## Protein NNX3 (Uri1), Rattus norvegicus

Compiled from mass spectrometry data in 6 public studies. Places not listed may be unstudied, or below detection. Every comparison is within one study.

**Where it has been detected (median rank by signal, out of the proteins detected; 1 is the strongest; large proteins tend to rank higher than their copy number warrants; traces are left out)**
• cultured neuronal cells — no. 2900 of 6300 (1 study)
• PC12 cells — no. 2700 of 3900 (1 study)
• primitive heart tube — no. 3800 of 7100 (1 study)
• heart primordium — no. 3900 of 7200 (1 study)
• neurointermediate lobe of pituitary — no. 4400 of 7400 (2 studies, 4200 to 4500)
• INS-1E cells — no. 5400 of 10000 (1 study)

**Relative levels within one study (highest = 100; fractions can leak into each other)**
• fractions of INS-1E cells: cytoplasm 100, membranes 52, whole 45, nucleus 37

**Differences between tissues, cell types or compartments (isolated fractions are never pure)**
• cytoplasm vs total lysate, in Rattus norvegicus INS-1E cells: 1.7x higher (n=3)